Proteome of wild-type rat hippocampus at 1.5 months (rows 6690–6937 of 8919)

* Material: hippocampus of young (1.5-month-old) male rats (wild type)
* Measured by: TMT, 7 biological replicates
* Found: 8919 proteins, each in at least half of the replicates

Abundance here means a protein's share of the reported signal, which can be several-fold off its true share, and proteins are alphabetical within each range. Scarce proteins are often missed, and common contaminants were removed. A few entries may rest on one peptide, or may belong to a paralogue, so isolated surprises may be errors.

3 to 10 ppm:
gene_name	protein
Aatf	Protein AATF
Abhd13	Protein ABHD13
Acox2	Peroxisomal acyl-coenzyme A oxidase 2
Adam9	ADAM metallopeptidase domain 9
Adgrg6	Adhesion G-protein coupled receptor G6
Adgrl1	Adhesion G protein-coupled receptor L1
Adra2a	Alpha-2A adrenergic receptor
Adss1	Adenylosuccinate synthetase isozyme 1
Aff4	ALF transcription elongation factor 4
Agtrap	Type-1 angiotensin II receptor-associated protein
Ajap1	Adherens junctions associated protein 1
Alg13	UDP-N-acetylglucosamine transferase subunit ALG13
Ambp	Protein AMBP
Ankzf1	tRNA endonuclease ANKZF1
Antkmt	Adenine nucleotide translocase lysine methyltransferase
Ap4b1	AP complex subunit beta
Ap5s1	Adaptor related protein complex 5 subunit sigma 1
Apoc3	
Arhgef25	Rho guanine nucleotide exchange factor 25
Asb1	Ankyrin repeat and SOCS box protein 1
Atxn7l3b	
Bbs1	
Bbs5	
Bcl10	B-cell lymphoma/leukemia 10
Bet1	BET1 homolog
Bin3	
Bloc1s4	Biogenesis of lysosomal organelles complex 1 subunit 4
Brd8	Bromodomain-containing protein 8
Btaf1	B-TFIID TATA-box binding protein associated factor 1
Btbd9	BTB/POZ domain-containing protein 9
C15h14orf93	Similar to human chromosome 14 open reading frame 93
C1qc	Complement C1q subcomponent subunit C
C3h20orf96	Similar to human chromosome 20 open reading frame 96
Ca8	Carbonic anhydrase-related protein
Cabp7	Calcium-binding protein 7
Cacna1s	Voltage-dependent L-type calcium channel subunit alpha
Cby1	Protein chibby homolog 1
Cd63	CD63 antigen
Cd84	CD84 molecule
Cdh12	Cadherin-12
Cdh18	Cadherin 18
Cenpf	Centromere protein F
Cetn3	
Chchd10	Coiled-coil-helix-coiled-coil-helix domain containing 10
Chd5	Chromodomain helicase DNA binding protein 5
Chdh	Choline dehydrogenase, mitochondrial
Chka	Choline kinase alpha
Chrnb2	Neuronal acetylcholine receptor subunit beta-2
Churc1	Protein Churchill
Cldn5	Claudin-5
Clip4	
Colgalt1	
Crygf	Gamma-crystallin F
Cyp2d5	Cytochrome P450
Cys1	Cystin 1
Dbh	Dopamine beta-hydroxylase
Dbndd1	Dysbindin domain-containing protein 1
Ddx39a	ATP-dependent RNA helicase DDX39A
Ddx56	RNA helicase
Dhfr	Dihydrofolate reductase
Dlg5	Disks large homolog 5
Dnaaf9	Dynein axonemal assembly factor 9
Dnah8	Dynein, axonemal, heavy chain 8
Dnajc24	DnaJ homolog subfamily C member 24
Dnajc25	DnaJ homolog subfamily C member 25
Dym	Dymeclin
Eef1akmt1	EEF1A lysine methyltransferase 1
Eif1b	Eukaryotic translation initiation factor 1B
Enc1	Ectodermal-neural cortex 1
Entpd3	Ectonucleoside triphosphate diphosphohydrolase 3
Epb42	
Eva1b	Eva-1 homolog B
Fam184a	Family with sequence similarity 184, member A
Fam50a	Family with sequence similarity 50, member A
Fam89b	Leucine repeat adapter protein 25
Farp2	FERM, ARHGEF and pleckstrin domain-containing protein 2
Fbxo31	F-box only protein 31
Fbxw11	F-box and WD repeat domain containing 11
Fbxw5	F-box/WD repeat-containing protein 5
Fem1b	Protein fem-1 homolog B
Fgf1	Fibroblast growth factor 1
Fmn1	Formin 1
Foxl1	
Frmd4b	FERM domain containing 4B
Gid4	
Gjb1	Gap junction beta-1 protein
Glce	heparosan-N-sulfate-glucuronate 5-epimerase
Glyctk	Glycerate kinase
Gpr22	G-protein coupled receptor 22
Grik4	Glutamate receptor
Grin2d	
Gtf2e1	General transcription factor IIE subunit 1
Hat1	Histone acetyltransferase type B catalytic subunit
Haus7	Similar to UCH37-interacting protein 1 (Predicted), isoform CRA_b
Hmgcll1	3-hydroxy-3-methylglutaryl-CoA lyase, cytoplasmic
Hs6st1	Heparan-sulfate 6-O-sulfotransferase
Icam2	Intercellular adhesion molecule 2
Ift80	Intraflagellar transport protein 80 homolog
Impg2	Interphotoreceptor matrix proteoglycan 2
Ints6	
Ints8	Integrator complex subunit 8
Kpna5	Importin subunit alpha-6
Ldb1	LIM domain binding 1
Lig4	DNA ligase
Lipa	Lysosomal acid lipase/cholesteryl ester hydrolase
Lmod3	Leiomodin-3
LOC100912483	
LOC103689943	
Lysmd2	LysM domain containing 2
Man2b1	Alpha-mannosidase
Mapk7	Mitogen-activated protein kinase 7
Mapkbp1	Mitogen activated protein kinase binding protein 1
Mdk	Midkine
Med24	Mediator of RNA polymerase II transcription subunit 24
Mef2a	Myocyte enhancer factor 2a
Metap1d	Methionine aminopeptidase
Mettl16	U6 small nuclear RNA (adenine-(43)-N(6))-methyltransferase
Mettl9	Methyltransferase 9, His-X-His N1(pi)-histidine
Mgarp	Mitochondria-localized glutamic acid-rich protein
Mon1b	
Morf4l2	Mortality factor 4-like protein 2
Mroh1	Maestro heat-like repeat family member 1
Mtmr4	phosphatidylinositol-3,5-bisphosphate 3-phosphatase
Myd88	Myeloid differentiation primary response protein MyD88
Myh7b	Myosin-7B
Nabp2	SOSS complex subunit B1
Nat9	
Ndufaf8	
Nelfb	Negative elongation factor complex member B
Nexn	Nexilin (F actin binding protein)
Nfyc	Nuclear transcription factor Y subunit gamma
Nipal3	NIPA-like domain containing 3
Nktr	Natural killer cell triggering receptor
Nmi	N-myc (and STAT) interactor
Nop9	NOP9 nucleolar protein
Npy1r	Neuropeptide Y receptor type 1
Ntmt1	N-terminal Xaa-Pro-Lys N-methyltransferase 1
Nudt8	
Obscn	
Ofd1	Ofd1 centriole and centriolar satellite protein
Oxnad1	Oxidoreductase NAD-binding domain-containing protein 1
P3h1	Prolyl 3-hydroxylase 1
Pacc1	Proton-activated chloride channel
Patj	InaD-like protein
Pcbp2	Pcbp2 protein
Pcdhga4	
Pde5a	cGMP-specific 3',5'-cyclic phosphodiesterase
Pdzd4	PDZ domain containing 4
Peli1	
Pes1	Pescadillo homolog
Pet100	PET100 cytochrome c oxidase chaperone
Phc1	Polyhomeotic homolog 1
Phf10	PHD finger protein 10
Phip	Pleckstrin homology domain interacting protein
Plcd4	
Plec	Plectin
Pml	PML nuclear body scaffold
Pnma3	PNMA family member 3
Ppm1j	Protein phosphatase 1J
Prkdc	DNA-dependent protein kinase catalytic subunit
Prox1	Prospero homeobox 1
Prr12	Proline rich 12
Psmg3	Proteasome assembly chaperone 3
Ptbp3	Polypyrimidine tract binding protein 3
Ptgs2	Prostaglandin G/H synthase 2
Ptpn4	Tyrosine-protein phosphatase non-receptor type
Ptprk	Receptor-type tyrosine-protein phosphatase kappa
Pxk	PX domain-containing protein kinase-like protein
Pxmp4	Peroxisomal membrane protein 4
Rela	Transcription factor p65
Rerg	Ras-related and estrogen-regulated growth inhibitor
Rgs20	Regulator of G-protein signaling 20
Ric8a	Chaperone Ric-8A
Rimbp2	RIMS-binding protein 2
Rnf121	Ring finger protein 121
Rnf5	E3 ubiquitin-protein ligase RNF5
Rngtt	mRNA-capping enzyme
Rps27	Small ribosomal subunit protein eS27
Rrp7a	Ribosomal RNA-processing protein 7 homolog A
Rundc3b	RUN domain-containing protein 3B
Rxrb	Retinoic acid receptor RXR-beta
S100a3	Protein S100-A3
S100a8	Protein S100-A8
Sdhaf3	Succinate dehydrogenase assembly factor 3, mitochondrial
Setdb1	Histone-lysine N-methyltransferase SETDB1
Sgcd	Sarcoglycan, delta
Sh3bp5	SH3 domain-binding protein 5
Sh3bp5l	
Sh3d19	SH3 domain containing 19
Shc2	SHC-transforming protein 2
Siae	Sialate O-acetylesterase
Sipa1	Signal-induced proliferation-associated protein 1
Slc13a3	Na(+)/dicarboxylate cotransporter 3
Slc2a8	Solute carrier family 2, facilitated glucose transporter member 8
Slc35b1	Solute carrier family 35 member B1
Slc35f1	Solute carrier family 35, member F1
Slc6a8	Sodium- and chloride-dependent creatine transporter 1
Slc9a9	Sodium/hydrogen exchanger 9
Smad3	Mothers against decapentaplegic homolog 3
Smurf2	HECT-type E3 ubiquitin transferase
Sowahc	
Srcap	Snf2-related CREBBP activator protein
Srsf9	Serine/arginine-rich splicing factor 9
Ssh3	protein-serine/threonine phosphatase
Sstr4	Somatostatin receptor type 4
St7	Suppression of tumorigenicity 7
St8sia5	Alpha-2,8-sialyltransferase 8E
Stk3	Serine/threonine-protein kinase 3
Synj1	Synaptojanin-1
Synpo2	Synaptopodin-2
Tango6	Transport and golgi organization 6 homolog
Tbc1d9	TBC1 domain family member 9
Tchp	Trichoplein keratin filament-binding protein
Tdp2	Tyrosyl-DNA phosphodiesterase 2
Tfe3	Transcription factor binding to IGHM enhancer 3
Timm17a	Mitochondrial import inner membrane translocase subunit Tim17-A
Tmem161b	Transmembrane protein 161B
Tmem240	Transmembrane protein 240
Tom1l1	Target of myb1 like 1 membrane trafficking protein
Tram1l1	
Trim26	
Trip10	Cdc42-interacting protein 4
Trub1	Pseudouridylate synthase TRUB1
Tubg2	
Twnk	Twinkle mtDNA helicase
Txlnb	Taxilin beta
Ube2ql1	
Ucn	Urocortin
Ugcg	Ceramide glucosyltransferase
Unc13b	Unc-13 homolog B
Usp40	Ubiquitin carboxyl-terminal hydrolase 40
Vom2r22	
Vwa5b1	von Willebrand factor A domain containing 5B1
Was	Actin nucleation-promoting factor WAS
Wdr33	WD repeat domain 33
Whrn	Whirlin
Xkr6	XK-related protein 6
Xpo4	Exportin-4
Xxylt1	Xyloside xylosyltransferase 1
Ydjc	Carbohydrate deacetylase
Zdhhc24	Probable palmitoyltransferase ZDHHC24
Zfp263	Zinc finger protein 263
Zfp37	Zinc finger protein 37
Zfp536	Zinc finger protein 536
Zfp57	Zinc finger protein 57
Zfp790	Zinc finger protein 420-like
Zgpat	Zinc finger CCCH-type with G patch domain-containing protein
Znf22	Zinc finger protein 22